== g6pd (Glucose-6-phosphate 1-dehydrogenase), Salmo salar [A0A1S3LHL5] ==

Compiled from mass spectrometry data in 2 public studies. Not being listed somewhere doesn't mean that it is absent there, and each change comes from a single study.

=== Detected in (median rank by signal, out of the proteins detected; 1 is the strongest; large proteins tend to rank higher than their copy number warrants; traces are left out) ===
- medulla oblongata; no. 440 of 9100 (1 study)
- cerebellum; no. 560 of 9300 (1 study)
- optic tectum; no. 590 of 9400 (1 study)
- telencephalon; no. 600 of 9700 (1 study)
- pituitary gland; no. 700 of 9400 (1 study)
- skin mucus; no. 580 of 860 (1 study)